Title: ARMCX1 (Armadillo repeat-containing X-linked protein 1), Homo sapiens [Q9P291]

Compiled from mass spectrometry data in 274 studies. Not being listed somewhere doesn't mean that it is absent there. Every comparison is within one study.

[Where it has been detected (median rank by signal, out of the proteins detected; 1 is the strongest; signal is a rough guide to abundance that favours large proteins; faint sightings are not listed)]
* OVCAR-8 cells  #500 of 6000 (1 study)
* valve interstitial cells  #820 of 7600 (1 study)
* pancreatic islets  #1400 of 6900 (1 study)
* synovial membrane  #1500 of 7000 (1 study)
* interventricular septum  #1400 of 5400 (1 study)
* osteoblasts  #1600 of 7100 (1 study)
* skin fibroblasts  #1300 of 4500 (5 studies, 730 to 3200)
* fibroblasts (Homo sapiens with Human betaherpesvirus 5)  #1700 of 6900 (1 study)
* proximal tubular epithelial cells  #1700 of 6400 (1 study)
* iPSC-derived cardioids  #1500 of 4600 (1 study)
* foreskin fibroblasts  #1900 of 7200 (1 study)
* heart  #1500 of 4200 (3 studies, 880 to 1600)
* TIG-3 cells  #1900 of 6700 (1 study)
* HFFF2 cells  #1900 of 6700 (1 study)
* right atrial appendage  #1500 of 3900 (1 study)
* thoracic aorta  #2100 of 6800 (1 study)
* fibroblasts  #2100 of 6800 (5 studies, 920 to 4200)
* articular chondrocytes  #2200 of 7200 (1 study)
* induced hepatocytes  #1900 of 5900 (1 study)
* RH36 cells  #1700 of 4300 (1 study)
* skin tumor  #2100 of 6500 (1 study)
* hepatic stellate cells  #2100 of 6400 (1 study)
* soleus muscle  #2000 of 5800 (1 study)
* skeletal muscle myotubes  #1500 of 3300 (1 study)
* heart left ventricle  #2000 of 5500 (3 studies, 1500 to 2100)
* MRC-5 cells  #2100 of 5900 (1 study)
* kidney tubular epithelial cells  #2600 of 9200 (1 study)
* iPSC-derived endothelial cells  #2200 of 6700 (1 study)
* iPSC-derived neurons  #2200 of 6800 (4 studies, 1100 to 2400)
* iPSC-derived cardiomyocytes  #2100 of 6000 (7 studies, 1400 to 3400)
* craniopharyngioma  #1700 of 3600 (1 study)
* MRC-5 cells (Homo sapiens with Simian adenovirus Y25 with Severe acute respiratory syndrome coronavirus 2)  #2100 of 5900 (1 study)
* iPSC-derived dopaminergic neurons  #2600 of 8800 (1 study)
* 1BR3-hTERT cells  #2400 of 7400 (1 study)
* astrocytes (Homo sapiens with Human immunodeficiency virus 1 with Severe acute respiratory syndrome coronavirus 2)  #2100 of 5600 (1 study)
* astrocytes (Homo sapiens with Severe acute respiratory syndrome coronavirus 2)  #2100 of 5600 (1 study)
* myocardium  #2200 of 6000 (1 study)
* bone marrow mesenchymal stem cells  #2100 of 5500 (2 studies, 1700 to 2500)
* exocrine pancreas  #2200 of 5800 (2 studies, 1800 to 2600)
* pancreatic neuroendocrine neoplasm  #2400 of 7000 (1 study)
* granulosa cells  #2000 of 4600 (3 studies, 1800 to 3500)
* astrocytes  #2000 of 4800 (2 studies, 1800 to 2300)
* PEO1 cells  #2300 of 6300 (1 study)
* midbrain organoids  #2400 of 6300 (1 study)
* right atrium  #2200 of 5200 (2 studies, 2000 to 2400)
* lentoid bodies  #2900 of 8700 (1 study)
* cardiac microtissue  #1800 of 3300 (1 study)
* glioma stem cells  #2600 of 7000 (3 studies, 1900 to 5700)
* hTERT RPE-1 cells  #2300 of 5500 (2 studies, 1400 to 3200)
* germinal vesicle oocytes  #2400 of 6000 (1 study)
* induced neurons  #2700 of 7600 (3 studies, 2200 to 3700)
* HFF-1 cells  #2700 of 7200 (2 studies, 2400 to 2900)
* induced pluripotent stem cells  #2800 of 7800 (13 studies, middle half 2700 to 3500)
* left ventricle  #2200 of 5000 (5 studies, 1600 to 2600)
* cardiac organoids  #2300 of 5200 (2 studies, 1800 to 2800)
* breast tumor  #2400 of 5700 (2 studies)
* embryoid bodies  #2700 of 7200 (1 study)
* left atrium  #2300 of 5300 (1 study)
* synovial fibroblasts  #2500 of 6000 (1 study)
* HFFF-TERT fibroblasts  #2700 of 6900 (2 studies, 2300 to 3000)
* anterior lens capsule  #2400 of 5500 (1 study)
* iPSC-derived astrocytes (Homo sapiens with JC polyomavirus)  #2800 of 7600 (1 study)
* glioblastoma primary cells  #1800 of 3200 (1 study)
* iPSC-derived neural cells  #2900 of 8300 (1 study)
* adrenal gland  #2700 of 6900 (2 studies, 2200 to 3100)
* LGG275 astrocytoma cells  #2400 of 5300 (1 study)
* HUVEC  #2800 of 7500 (4 studies, 1400 to 4000)
* mesenchymal stem cells  #2600 of 6300 (3 studies, 1300 to 5100)
* myospheres  #1600 of 2500 (1 study)
* LM2 cells  #2800 of 7400 (1 study)
* 2-cell embryo  #2600 of 6100 (1 study)
* embryonic stem cells  #2800 of 7100 (6 studies, 1800 to 2900)
* SK-N-SH cells (Homo sapiens with Severe acute respiratory syndrome coronavirus 2)  #2200 of 4600 (1 study)
* iPSC-derived astrocytes  #2700 of 6800 (4 studies, 1600 to 4500)
* TT cells  #3000 of 8100 (1 study)
* bone marrow mesenchymal stromal cells  #2300 of 4800 (2 studies, 2100 to 2500)
* DAOY cells  #2600 of 5900 (2 studies, 1400 to 3800)
* HFFF-TERT fibroblasts (Homo sapiens with Vaccinia virus)  #2800 of 6900 (2 studies, 2400 to 3200)
* skeletal muscle  #2300 of 4600 (2 studies, 2000 to 2600)
* gingival fibroblasts (Homo sapiens with Human alphaherpesvirus 1)  #2400 of 5200 (1 study)
* aortic smooth muscle cells  #2400 of 5300 (1 study)
* MAST109 cells  #3200 of 8700 (1 study)
* dermal fibroblasts  #2600 of 5700 (7 studies, 2000 to 3300)
* NB1 cells  #3100 of 8300 (2 studies, 2700 to 3500)
* iPSC-derived cardiac cells  #2800 of 6800 (1 study)
* HSMM-C3 cells  #2200 of 4100 (1 study)
* HFFF2 cells (Homo sapiens with Human betaherpesvirus 5)  #2900 of 6800 (1 study)
* dermal microvascular endothelial cells  #2800 of 6500 (1 study)
* iPSC-derived cortical neurons  #2400 of 4600 (1 study)
* IMR-90 cells  #3000 of 7500 (1 study)
* coronary artery smooth muscle cells  #2100 of 3600 (2 studies, 1900 to 2400)
* Mast97 cells  #3300 of 8700 (1 study)
* retinal pigment epithelium  #3000 of 7100 (1 study)
* stem cell-derived cerebral organoids  #2700 of 5600 (1 study)
* limbal epithelial stem cells  #2300 of 4100 (1 study)
* Hs 578T cells  #2800 of 5800 (1 study)
* HFF-1 cells (Homo sapiens with Human betaherpesvirus 5)  #2600 of 5100 (1 study)
* paraganglioma  #2200 of 3500 (1 study)
* cultured adipocytes  #2900 of 6000 (1 study)
* high-grade glioma  #2500 of 4600 (1 study)
* iPSC-derived midbrain dopaminergic neurons  #3100 of 6800 (2 studies, 2700 to 3500)
* melanoma  #3200 of 7300 (1 study)
* meibomian gland carcinoma cells  #2300 of 3800 (1 study)
* trophectoderm-like cells  #3600 of 8600 (1 study)
* hippocampal graft (Homo sapiens with Mus musculus)  #3400 of 7600 (1 study)
* cerebral organoids  #3200 of 6800 (5 studies, 2500 to 4000)
* thyroid gland  #2500 of 4100 (2 studies, 2200 to 2800)
* KCNR cells  #3600 of 8700 (1 study)
* HFFF-TERT fibroblasts (Homo sapiens with human cytomegalovirus)  #3000 of 5800 (1 study)
* HFFF-TERT fibroblasts (Homo sapiens with Human betaherpesvirus 5)  #3300 of 7000 (2 studies, 2700 to 3900)
* kidney tubulointerstitium  #3300 of 6800 (1 study)
* telencephalic organoids  #3100 of 5900 (1 study)
* lung tumor  #3300 of 6600 (2 studies, 2300 to 4300)
* endothelial colony forming cells  #3700 of 8300 (1 study)
* liver sinusoidal endothelial cells  #3400 of 6800 (1 study)
* dermal lymphatic endothelial cells  #2800 of 4600 (1 study)
* BT-549 cells  #3400 of 7000 (1 study)
* cardiac fibroblasts  #2600 of 3900 (1 study)
* RD cells  #3600 of 7700 (2 studies, 3400 to 3900)
* CD4+ T cells  #3700 of 7700 (1 study)
* luminal progenitor cells  #3200 of 5800 (1 study)
* tumor  #3300 of 6200 (1 study)
* blood outgrowth endothelial cells  #3800 of 8300 (1 study)
* SH-SY5Y cells  #3900 of 8600 (8 studies, middle half 3600 to 4200)
* H9 embryonic stem cells  #2900 of 4600 (1 study)
* kidney cortex  #3400 of 6200 (1 study)
* cardiac endothelial cells  #3900 of 8400 (1 study)
* MDA-MB-231 cells  #3600 of 7000 (7 studies, 1400 to 4800)
* mammary xenograft tumor (Homo sapiens with Mus musculus)  #3900 of 8100 (1 study)
* osteosarcoma cells  #3700 of 7100 (1 study)
* umbilical vein endothelial cells  #3300 of 5600 (2 studies, 3200 to 3400)
* CaOV3 cells  #3100 of 5000 (1 study)
* breast  #3800 of 7300 (1 study)
* temporal cortex  #3200 of 5300 (1 study)
* cortical organoids  #3100 of 4900 (3 studies, 2100 to 3800)
* exocrine pancreas parenchyma  #3400 of 5900 (1 study)
* LX-2 cells  #3800 of 7300 (2 studies, 3100 to 4600)
* pancreatic tumor  #4100 of 8200 (2 studies, 2500 to 5600)
* kidney endothelial cells  #4200 of 8500 (1 study)
* MCF7 cells  #3900 of 7400 (4 studies, 3500 to 5000)
* iPSC-derived cardiomyocyte differentiation culture  #3000 of 4400 (1 study)
* iPSC-derived myoblasts  #3500 of 5700 (1 study)
* fibroblasts (Homo sapiens with human cytomegalovirus)  #3700 of 6600 (1 study)
* kidney  #3100 of 4500 (3 studies, 2200 to 3300)
* aortic endothelial cells  #4300 of 8600 (1 study)
* mesangial cells  #3900 of 6800 (1 study)
* HT-1080 cells  #4200 of 8200 (1 study)
* giant cell tumor of bone cells  #3900 of 7000 (1 study)
* ARPE-19 cells  #4300 of 8300 (1 study)
* liver endothelial cells  #4300 of 8400 (1 study)
* SK-MEL-28 cells  #4900 of 11000 (1 study)
* mobilized peripheral blood CD34+ cells  #4400 of 8300 (1 study)
* U2OS cells  #4200 of 7500 (8 studies, middle half 3600 to 4400)
* LPS141 cells  #4500 of 8200 (1 study)
* fibroblasts (Homo sapiens with Murine respirovirus)  #4300 of 7300 (1 study)
* lung endothelial cells  #4600 of 8500 (1 study)
* skin  #3700 of 5400 (1 study)
* cholangiocytes  #4400 of 7500 (1 study)
* T47D cells  #4200 of 6900 (1 study)
* testis  #3800 of 5700 (1 study)
* brain microvascular endothelial cells  #4100 of 6300 (2 studies, 3300 to 4800)
* neurons  #3900 of 5800 (1 study)
* SaOS-2 cells  #4300 of 7000 (1 study)
* brain endothelial cells  #4800 of 8500 (1 study)
* D283 Med cells  #5200 of 9600 (1 study)
* iPSC-derived neuronal cells  #4700 of 7600 (1 study)
* ovarian tumor  #4800 of 8100 (2 studies, 4200 to 5500)
* SK-MEL-147 cells  #4900 of 8000 (1 study)
* metastatic pancreatic ductal adenocarcinoma tumor  #4600 of 7000 (1 study)
* lung  #5200 of 8800 (3 studies, 3300 to 5400)
* BJ-5ta cells  #4500 of 6400 (1 study)
* MFM223 and MDA-MB-231 cells  #4700 of 6900 (1 study)
* placenta barrier model  #4700 of 7000 (1 study)
* medulloblastoma  #4900 of 7200 (1 study)
* prefrontal cortex  #5400 of 8500 (1 study)
* SK-MEL-2 cells  #5300 of 8000 (1 study)

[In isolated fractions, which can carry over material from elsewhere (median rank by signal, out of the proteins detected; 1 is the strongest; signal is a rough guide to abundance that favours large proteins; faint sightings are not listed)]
* iPSC-derived cardiac fibroblast matrix, decellularized extracellular matrix  #700 of 5700 (1 study)
* IMR-90 cells, insoluble fraction  #820 of 7300 (1 study)
* SH-SY5Y cells, mitochondria  #690 of 3000 (1 study)
* RPE1 cells, chromatin  #920 of 4600 (1 study)
* engineered vascular tissue, ECM-enriched extract (guanidine)  #1400 of 7800 (1 study)
* fibroblasts, organelles  #1700 of 6700 (1 study)
* fibroblasts, organelles (Homo sapiens with Murine respirovirus)  #1900 of 6700 (1 study)
* engineered vascular tissue, soluble extract  #2100 of 8100 (1 study)

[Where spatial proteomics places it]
* mitochondrion  NCI-H1975 cells, NCI-H2009 cells, MRC-5 cells, U2OS cells, SGBS adipocytes, iNeurons, iPSC-CMs

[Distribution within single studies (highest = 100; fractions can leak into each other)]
* thyroid cancer cells 100, central nervous system cancer cell lines 34, soft tissue cancer cell lines 22, bone cancer cell lines 19, down to prostate cancer cell lines 3
* MCF7 cells 100, BT-549 cells 81, HCC1187 cells 30, HCC70 cells 24, down to LCC2 cells 14
* HCC38 cells 100, MCF7 cells 90, CAL-51 cells 42, T47D cells 36, down to SUM149PT cells 14
* HCC2157 cells 100, MDA-MB-231 cells 29, BT-549 cells 21, HCC1937 cells 14, down to HCC1599 cells 12
* induced pluripotent stem cells 100, HT-29 cells 9, RKO cells 6
* embryonic stem cells 100, embryoid bodies 64, foreskin fibroblasts 54
* TT cells 100, SU.86.86 cells 11, COR-L24 cells 1
* iPSC-derived endothelial cells 100, induced pluripotent stem cells 97, HUVEC 15
* RPE1 cells 100, U2OS cells 79, HEK293T cells 5, HCT116 cells 4
* HLE cells 100, SNU-387 cells 41, PH5CH hepatocytes 20, HLF cells 20, down to HepG2 cells 6
* HLE cells 100, SNU-387 cells 41, PH5CH cells 20, HLF cells 20, down to HepG2 cells 6

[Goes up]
* adrenocortical tumour vs normal adrenal tissue [adrenal gland tissue from children]: 1.5x (n=32)
* 90 days of differentiation vs undifferentiated stem cells [human neocortex-derived neuroepithelial stem cell cultures]: 1.8x (n=3)
* gefitinib-resistant HCC827/GR vs parental HCC827 [human HCC827 lung adenocarcinoma cells]: quantified only in GR resistant (n=3)
* hypoxia (1% O2, 1 week) vs normoxia (21% O2) [human HEK293 wild-type cells]: 1.9x (n=3)
* Torin2 (24 h) vs DMSO [human HMC3 microglial cells]: 1.7x (n=3)
* ATG12 knockout vs wild type [day-12 induced neurons derived from human H9 embryonic stem cells]: 1.5x (n=3)
* day 14 of neuronal induction vs undifferentiated iPSCs [human iPSC-derived cells carrying doxycycline-inducible NGN2, cultured feeder-free]: 1.7x (n=3)
* day 60 vs day 5 of maturation, wild type [human iPSC-derived cardiomyocytes]: 3.2x (n=3)
* day 60 vs day 5 of maturation, cTnC D65A mutant [human iPSC-derived cardiomyocytes]: 4.2x (n=3)
* day 5 vs day 3 of doxycycline-induced NGN3 differentiation [human NGN3-inducible iPSC-derived neurons (NGN3m line) differentiated in culture]: 2.6x (n=3)
* day 13 of differentiation vs day 0 iPSCs [human Ff-I01 iPSCs differentiated into hepatocyte-like cells in 2D culture]: 1.5x (n=3)
* day 17 of differentiation vs day 0 iPSCs [human Ff-I01 iPSCs differentiated into hepatocyte-like cells in 2D culture]: 2x (n=2)
* differentiation day 2 (48 h) vs proliferating myoblasts (day -1) [immortalized human KM155C25 skeletal muscle satellite cells]: 1.4x (n=3)
* differentiation day 3 (72 h) vs proliferating myoblasts (day -1) [immortalized human KM155C25 skeletal muscle satellite cells]: 1.4x (n=3)
* differentiation day 4 (96 h) vs proliferating myoblasts (day -1) [immortalized human KM155C25 skeletal muscle satellite cells]: 1.4x (n=3)
* palbociclib (7 days) vs DMSO, in serum-containing medium [human MDA-MB-231 breast cancer cells]: 1.6x (n=2)
* palbociclib (7 days) vs DMSO, serum-free medium for the last 24 h [human MDA-MB-231 breast cancer cells]: 1.5x (n=3)
* Zika virus Pf13 (48 h) vs mock-infected [human primary myoblasts from quadriceps muscle]: quantified only in Pf13 48 h (n=3)
* late-stage vs early-stage model [bioprinted 3D vascularized placenta barrier tissue models made from primary human trophoblasts and stroma cells]: 2.8x (n=3)
* STAU1 knockdown vs control [human RD embryonal rhabdomyosarcoma cells]: 3.2x (n=3)
* differentiated vs undifferentiated, wild type [human SH-SY5Y neuroblastoma cells]: 1.6x (n=3)
* FT671 vs DMSO, undifferentiated [human SH-SY5Y neuroblastoma cells]: 3.1x (n=3)
* retinoic acid in 10% FBS for 6 days vs undifferentiated [human SH-SY5Y neuroblastoma cells]: 3.6x (n=3)
* retinoic acid then retinoic acid plus TPA in 10% FBS for 6 days vs undifferentiated [human SH-SY5Y neuroblastoma cells]: 3.4x (n=3)
* retinoic acid in 3% FBS for 6 days vs undifferentiated [human SH-SY5Y neuroblastoma cells]: 5.2x (n=3)
* differentiation for 10 days vs undifferentiated, wild type [human SH-SY5Y neuroblastoma cells]: 1.6x (n=3)
* tRNALeu(TAA) transfection vs no tRNA, both with 100 nM camptothecin [human TOV-112D ovarian cancer cells treated with transfection reagent]: 2.2x (n=3)

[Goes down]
* novel reassortant OROV infection vs mock [brain organoids derived from human induced pluripotent stem cells]: 3.3x (n=3)
* day 43 vs day 0 of differentiation [human cerebral organoids derived from stem cells]: 1.6x (n=4)
* day 70 vs day 0 of differentiation [human cerebral organoids derived from stem cells]: 1.7x (n=4)
* day 120 vs day 0 of differentiation [human cerebral organoids derived from stem cells]: 1.8x (n=4)
* Torin plus CK2 inhibitor vs Torin alone [cultured human cells (FamC set)]: 1.4x (n=4)
* Torin plus CK2 inhibitor vs Torin alone [cultured human cells (FamB set)]: 1.3x (n=4)
* FBL knockdown vs scrambled control, 48 h [cultured human cells]: 1.4x (n=3)
* embryoid bodies vs iPSCs [embryoid bodies differentiated from human hi12 iPSCs vs human hi12 induced pluripotent stem cells]: 1.4x (n=3)
* embryoid body differentiation vs undifferentiated stem cells [embryoid bodies differentiated from human H9 embryonic stem cells vs human H9 embryonic stem cells]: 1.4x (n=3)
* embryoid body differentiation vs undifferentiated stem cells [embryoid bodies differentiated from human HS980 embryonic stem cells vs human HS980 embryonic stem cells]: 1.6x (n=3)
* neoplastic parenchyma vs histologically healthy acinar parenchyma [microdissected parenchymal regions of pancreas from pancreatic ductal adenocarcinoma patients]: 1.8x (n=9)
* 14 days on 2D polystyrene vs day 0 [CD34-positive hematopoietic stem cells from mobilized peripheral blood of healthy donors, expanded in vitro]: 1.9x (n=4)
* MVA infection (12 h) vs mock-infected [human HFFF-TERT telomerase-immortalised foreskin fibroblasts]: 1.4x (n=2)
* narciclasine (24 h) vs DMSO [human HMC3 microglial cells]: 1.6x (n=3)
* induced hepatocytes vs iPSCs, both control [induced hepatocytes differentiated from human iPSCs in culture vs human induced pluripotent stem cells]: 2.1x (n=5)
* day 1 vs day 0 of neuronal differentiation [H9 human embryonic stem cells differentiating into induced neurons by NGN2 induction]: 1.4x (n=2)
* day 2 vs day 0 of neuronal differentiation [H9 human embryonic stem cells differentiating into induced neurons by NGN2 induction]: 2.6x (n=2)
* day 4 vs day 0 of neuronal differentiation [H9 human embryonic stem cells differentiating into induced neurons by NGN2 induction]: 3.1x (n=2)
* day 6 vs day 0 of neuronal differentiation [H9 human embryonic stem cells differentiating into induced neurons by NGN2 induction]: 3.4x (n=2); this study has 3 more such comparisons
* day 3 of neuronal differentiation vs undifferentiated iPSCs [human KOLF2.1J iPSCs differentiated into neurons in culture]: 3x (n=5)
* day 3 vs day 0 of doxycycline-induced NGN3 differentiation [human NGN3-inducible iPSC-derived neurons (NGN3m line) differentiated in culture]: 2.6x (n=3)
* day 4 of differentiation vs day 0 iPSCs [human Ff-I01 iPSCs differentiated into hepatocyte-like cells in 2D culture]: 1.5x (n=2)
* tamoxifen-resistant (TAMR) vs parental, both serum-starved and unstimulated [human MCF7 breast cancer cells]: 2.5x (n=3)
* long-term estrogen-deprived (LTED) cells in their own estrogen-free medium vs parental cells in normal medium [human MCF7 breast cancer cells]: 2.6x (n=3)
* long-term estrogen deprivation vs parental regular medium [human MCF7 breast cancer cells]: 2x (n=3)
* signet ring carcinoma cells vs non-cancerous epithelial cells [laser-microdissected cells from formalin-fixed prostate tissue of a patient with signet ring cell carcinoma]: 5.2x (n=3)
* 8 days vs 0 min of differentiation [human pluripotent stem cells differentiating into cerebral organoids]: 1.3x (n=4)

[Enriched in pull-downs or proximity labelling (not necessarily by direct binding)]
* LNA phosphorothioate SSO pull-down vs beads alone [streptavidin bead pull-downs from lysates of differentiated human KM571 muscle cells]: quantified only in LNA SSO (n=3)
* 2'MOE phosphorothioate SSO pull-down vs beads alone [streptavidin bead pull-downs from lysates of differentiated human KM571 muscle cells]: quantified only in 2'MOE SSO (n=3)
* tcDNA phosphorothioate SSO pull-down vs beads alone [streptavidin bead pull-downs from lysates of differentiated human KM571 muscle cells]: quantified only in tcDNA SSO (n=3)
* tcDNA TSB-C1 pull-down vs beads alone [streptavidin bead pull-downs from lysates of differentiated human KM571 muscle cells]: quantified only in tcDNA TSB-C1 (n=3)
* tcDNA TSB-T3 pull-down vs beads alone [streptavidin bead pull-downs from lysates of differentiated human KM571 muscle cells]: quantified only in tcDNA TSB-T3 (n=3)
* YFP-PML pull-down vs wild-type control pull-down, both untreated [anti-GFP nanobody pull-downs from nuclear extracts of human U2OS cells]: 2.9x (n=4)
* YFP-PML pull-down vs wild-type control pull-down, both treated with 1 uM arsenic for 2 h [anti-GFP nanobody pull-downs from nuclear extracts of human U2OS cells]: 5.1x (n=4)

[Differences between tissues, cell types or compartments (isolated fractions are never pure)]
* isolated cerebral vessels vs bulk cortical tissue [cortical brain tissue of healthy adult humans]: 8.6x higher (n=4)
* foreskin fibroblasts vs HS980 embryonic stem cells [Homo sapiens]: 1.9x lower (n=3)
* nuclear vs cytoplasmic fraction, mock-infected [Homo sapiens foreskin fibroblasts]: 5.3x higher (n=3)
* hepatic stellate cells vs hepatocytes [Homo sapiens]: quantified only in Stellate cells (n=3)
* HT-29 cells vs iPSCs [Homo sapiens]: 12x lower (n=3)
* HUVECs vs iPSCs [Homo sapiens]: 6.5x lower (n=3)
* hiPS cells vs HEK293 cells, both carrying inducible KRAB-dCas9 [Homo sapiens]: 23x higher (n=3)
* ductal organoids vs exocrine tissue [Homo sapiens]: quantified only in Exocrine tissue (n=2)
* islets vs exocrine tissue, non-pregnant [Homo sapiens]: 2.3x higher (n=6)
* RKO cells vs iPSCs [Homo sapiens]: 16x lower (n=3)